RB1 inducible coiled-coil 1 (RB1CC1), Chlorocebus sabaeus [A0A0D9RQE2]

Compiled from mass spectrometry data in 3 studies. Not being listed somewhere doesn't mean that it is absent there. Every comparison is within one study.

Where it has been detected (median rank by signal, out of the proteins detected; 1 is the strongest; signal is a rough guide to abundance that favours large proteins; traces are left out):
Vero E6 cells  rank 2500 of 5100 (2 studies, 1500 to 3500)
Vero E6 cells (Chlorocebus sabaeus with Severe acute respiratory syndrome coronavirus 2)  rank 2700 of 5200 (2 studies, 2000 to 3400)
COS-7 cells  rank 5200 of 7900 (1 study)